Phospholipid scramblase 4 (PLSCR4), Homo sapiens

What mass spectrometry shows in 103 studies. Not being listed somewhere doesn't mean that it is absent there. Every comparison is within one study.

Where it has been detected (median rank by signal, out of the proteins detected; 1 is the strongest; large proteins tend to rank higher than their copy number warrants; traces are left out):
• blood  #470 of 3400 (1 study)
• temporal artery  #610 of 4200 (1 study)
• occipital artery  #750 of 4200 (1 study)
• olfactory bulb  #950 of 3300 (1 study)
• thoracic aorta  #1400 of 6800 (1 study)
• brainstem  #1200 of 4000 (1 study)
• bile  #900 of 2000 (2 studies, 790 to 1000)
• dentate gyrus  #1500 of 4900 (1 study)
• liver endothelial cells  #2100 of 8400 (1 study)
• valve interstitial cells  #2000 of 7600 (1 study)
• hepatic stellate cells  #2300 of 6400 (1 study)
• adrenal gland  #2500 of 6900 (2 studies, 2400 to 2600)
• cerebral cortex  #2300 of 5600 (3 studies, 1000 to 3400)
• bile duct  #2200 of 4600 (1 study)
• cerebellum  #2000 of 3700 (1 study)
• temporal cortex  #2300 of 4800 (2 studies, 2100 to 2400)
• substantia nigra  #2400 of 5000 (2 studies, 2000 to 2700)
• aortic valve  #2100 of 3800 (1 study)
• liver sinusoidal endothelial cells  #2800 of 6800 (1 study)
• articular chondrocytes  #2900 of 7200 (1 study)
• lung  #3000 of 7300 (4 studies, 1000 to 5800)
• occipital cortex  #2100 of 3800 (1 study)
• endothelial colony forming cells  #3200 of 8300 (1 study)
• internal thoracic artery endothelial cells  #2000 of 3000 (1 study)
• medulla oblongata  #1900 of 2900 (1 study)
• brain  #2600 of 4900 (4 studies, 1700 to 3300)
• hepatocytes  #2600 of 4800 (4 studies, 2200 to 3200)
• kidney  #3000 of 6400 (1 study)
• skin fibroblasts  #3200 of 7300 (2 studies, 2000 to 4400)
• umbilical vein endothelial cells  #2800 of 5600 (2 studies, 2500 to 3100)
• cortical organoids  #2700 of 4800 (1 study)
• differentiated neural progenitor cells  #3000 of 5900 (1 study)
• skeletal muscle myotubes  #2200 of 3300 (1 study)
• blood outgrowth endothelial cells  #3600 of 8300 (1 study)
• dermal fibroblasts  #3500 of 7100 (2 studies, 2900 to 4000)
• aortic endothelial cells  #3800 of 8600 (1 study)
• parietal cortex  #2500 of 3700 (1 study)
• femoral artery  #2500 of 3600 (1 study)
• mesangial cells  #3500 of 6800 (1 study)
• hippocampus  #3000 of 4800 (3 studies, 2400 to 3300)
• liver  #3100 of 4900 (9 studies, middle half 2400 to 3600)
• HUVEC  #3700 of 6500 (5 studies, 2300 to 5700)
• perirhinal cortex  #3200 of 4900 (1 study)
• CA1 region of hippocampus  #3400 of 5300 (1 study)
• synovial membrane  #3900 of 7000 (1 study)
• primary hepatocytes  #3500 of 5400 (2 studies, 3300 to 3600)
• cardiac endothelial cells  #4400 of 8400 (1 study)
• aortic smooth muscle cells  #3500 of 5300 (1 study)
• entorhinal cortex  #3400 of 4800 (1 study)
• ovarian tumor  #4600 of 8900 (1 study)
• cholangiocytes  #4200 of 7500 (1 study)
• pancreatic stroma  #3600 of 5300 (1 study)
• white matter  #4100 of 6900 (1 study)
• exocrine pancreas parenchyma  #4000 of 5900 (1 study)
• dermal microvascular endothelial cells  #4300 of 6500 (1 study)
• HepG2 cells  #4800 of 8100 (2 studies, 4500 to 5100)
• prefrontal cortex  #5100 of 8500 (1 study)
• PC-3 cells  #5500 of 9000 (1 study)
• brain endothelial cells  #5400 of 8500 (1 study)
• hippocampal graft (Homo sapiens with Mus musculus)  #5200 of 7600 (1 study)
• kidney endothelial cells  #5600 of 8500 (1 study)
• MDA-MB-231 cells  #6500 of 9400 (1 study)
• colorectal tumor  #7000 of 10000 (1 study)

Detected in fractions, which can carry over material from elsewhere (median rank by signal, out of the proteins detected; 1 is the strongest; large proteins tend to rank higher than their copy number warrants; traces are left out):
• brain, extracellular vesicles  #300 of 2400 (2 studies, 210 to 390)
• amniotic fluid, extracellular vesicles  #910 of 4100 (2 studies, 840 to 990)
• white matter, extracellular vesicles  #940 of 3500 (1 study)

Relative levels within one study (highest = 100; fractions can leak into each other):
• thyroid cancer cells 100, urinary tract cancer cells 84, biliary tract cancer cell lines 49, breast cancer cell lines 47, down to esophagus cancer cell lines 39
• HCC1143 cells 100, SUM149PT cells 99, HCC38 cells 61, MDA-MB-157 cells 52, down to T47D cells 34
• MN-60 cells 100, LC4-1 cells 76, COG-LL-355h cells 76, ALL-PO cells 72, down to 697 cells 33
• stromal vascular fraction 100, white adipose tissue 57, adipocytes 41

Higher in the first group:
• human ASC/TERT1 adipose-derived mesenchymal stem cells carrying an empty vector; osteogenic induction for 14 days vs growth medium (day 0), mock control cells: quantified only in mock day 14 (n=3)
• primary human coronary artery endothelial cells cultured for 7 days; 1% O2 vs 20% O2 for 7 days: 9.4x (n=5)
• cultured human cells; STM METTL3 inhibitor vs DMSO: 1.5x (n=4)
• laser-capture microdissected dentate gyrus of human hippocampus; semantic dementia vs non-demented controls: 1.8x (n=15)
• FACS-sorted erythroid cells from in vitro differentiation of human CD34+ hematopoietic stem and progenitor cells; polychromatophilic stage vs late basophilic stage: 1.8x (n=4)
• frontal cortex tissue homogenates from human donors; Alzheimer's disease (Braak 4-6) vs non-demented controls (Braak 0-3): 1.5x (n=30)
• frontal cortex tissue homogenates from human donors; cerebral amyloid angiopathy vs non-demented controls (Braak 0-3): 1.8x (n=5)
• human HCC827 lung adenocarcinoma cells; gefitinib-resistant HCC827/GR vs parental HCC827: quantified only in GR resistant (n=3)
• proliferative early-passage human IMR90 lung fibroblasts; hydrogen peroxide (2 h, lysed 24 h later) vs untreated: 1.7x (n=3)
• formalin-fixed paraffin-embedded liver tissue from patients with hepatocellular carcinoma; lymphocyte-rich hepatocellular carcinoma vs adjacent normal tissue: 12x (n=13)
• cultured human lung endothelial cells; interferon gamma vs untreated: 2x (n=3)
• human MDA-MB-231 breast cancer cells; palbociclib (7 days) vs DMSO, in serum-containing medium: 3.4x (n=2)
• human MDA-MB-231 breast cancer cells; palbociclib (7 days) vs DMSO, serum-free medium for the last 24 h: 2.6x (n=3)
• human NCI-H1944 lung adenocarcinoma cells; IFN-γ (24 h) vs no IFN-γ, both with PTP4A1 siRNA: 1.5x (n=3)
• human NCI-H1944 lung adenocarcinoma cells; IFN-γ (48 h) vs no IFN-γ, both with PTP4A1 siRNA: 1.6x (n=3)
• human ReNcell neural stem cells differentiated into neurons; day 3 vs day 0 of neuronal induction, 2D culture: 5.6x (n=2)
• human ReNcell neural stem cells differentiated into neurons; day 8 vs day 0 of neuronal induction, 2D culture: 7x (n=2)
• human ReNcell neural stem cells differentiated into neurons; day 18 vs day 0 of neuronal induction, 2D culture: 4.7x (n=2)
• human ReNcell neural stem cells differentiated into neurons; day 3 vs day 0 of neuronal induction, 3D culture: 3x (n=2); this study has 2 more such comparisons
• in vitro differentiated human SGBS adipocytes; 10 µM TBBPA vs DMSO (8 days): 1.6x (n=4)
• laser-microdissected grey matter of temporal cortex from human post-mortem brain; semantic dementia vs non-demented controls: 3.3x (n=22)
• post-mortem middle temporal lobe grey matter from human donors; early-onset Alzheimer's disease vs age-matched cognitively unimpaired younger controls: 1.7x (n=11)

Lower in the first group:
• adrenal gland tissue from children; adrenocortical tumour vs normal adrenal tissue: 3.2x (n=32)
• extracellular vesicles isolated from human amniotic fluid; term vs second trimester gestation: 1.8x (n=6)
• laser-microdissected epithelial cells from human fallopian tube lesions and high-grade serous carcinoma; invasive carcinoma vs FOXJ1-negative epithelium: 1.8x (n=6)
• human induced pluripotent stem cells 201B7 vs human dermal fibroblasts HDF1388 in culture; iPSC 201B7 vs parental dermal fibroblasts: quantified only in Fibroblasts (n=3)
• human KGN granulosa tumor cells; PUM2 siRNA vs non-targeting siRNA: 1.8x (n=3)
• liver tissue from patients with hepatocellular carcinoma; hepatocellular carcinoma tumor vs adjacent non-tumor tissue: 1.9x (n=124)
• immune cell-depleted cell pellets (tumor, hepatocyte and stromal cells) from liver tissue of patients with hepatocellular carcinoma; hepatocellular carcinoma tumor vs adjacent non-tumorous liver: 1.8x (n=29)
• lung tissue of non-small cell lung cancer patients; lung tumor vs normal tumor-adjacent tissue: 1.8x (n=25)
• early-stage non-small cell lung cancer tumours; large cell neuroendocrine carcinoma vs adenocarcinoma: 1.3x (n=10)
• human SK-MEL-2 melanoma cells; CDS2 knockout vs control sgRNA: 1.6x (n=4)
• human umbilical vein endothelial cells (HUVEC) cultured under flow or static conditions; laminar shear stress vs static: 1.9x (n=4)
• human UM-Chor1 chordoma cells expressing Cas9; TBXT-inhibiting DARPin D4 vs control DARPin E3_5, both with non-targeting sgRNA: 2x (n=3)
• human UM-Chor1 chordoma cells expressing Cas9; TBXT-inhibiting DARPin D4 vs control DARPin E3_5, both with IGFBP3 knockout: 2x (n=3)

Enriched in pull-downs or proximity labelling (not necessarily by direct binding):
• anti-FLAG pull-downs from human umbilical vein endothelial cells (HUVECs) transduced with adenovirus; FLAG-TAZ S89A pull-down vs GFP control pull-down: 2.8x (n=3)
• anti-FLAG pull-downs from human umbilical vein endothelial cells (HUVECs) transduced with adenovirus; FLAG-YAP S127A pull-down vs GFP control pull-down: 2.5x (n=3)

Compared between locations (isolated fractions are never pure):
• Homo sapiens extracellular vesicles; adipocyte-fraction EVs vs stromal vascular fraction EVs: 2.1x lower (n=11)
• Homo sapiens; primary adipocytes vs stromal vascular fraction: 2x lower (n=7)
• cortical brain tissue of healthy adult humans; isolated cerebral vessels vs bulk cortical tissue: 2.1x higher (n=4)
• Homo sapiens HBMEC/ciB cells; plasma membrane vs crude membrane in HBMEC/ciB cells: 1.7x higher (n=3)
• Homo sapiens; whole adipose tissue vs stromal vascular fraction: 1.6x lower (n=7)